# Vibrio cholerae Small ribosomal subunit protein uS13 (rpsM)

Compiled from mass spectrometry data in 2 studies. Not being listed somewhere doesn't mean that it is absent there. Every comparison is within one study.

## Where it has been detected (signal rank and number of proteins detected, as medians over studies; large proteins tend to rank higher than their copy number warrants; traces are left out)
  cultured cells: no. 66 of 2200 (1 study)

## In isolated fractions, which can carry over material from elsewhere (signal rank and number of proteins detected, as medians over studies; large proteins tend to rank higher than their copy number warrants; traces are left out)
  cultured cells, membranes: no. 170 of 1700 (1 study)

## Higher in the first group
  Vibrio cholerae cells; luxO and hapR double knockout vs luxO knockout: 1.5× (n=4)

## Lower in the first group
  Vibrio cholerae cells; rpoN knockout vs wild type: 1.3× (n=4)
  Vibrio cholerae cells; luxO knockout vs wild type: 1.5× (n=4)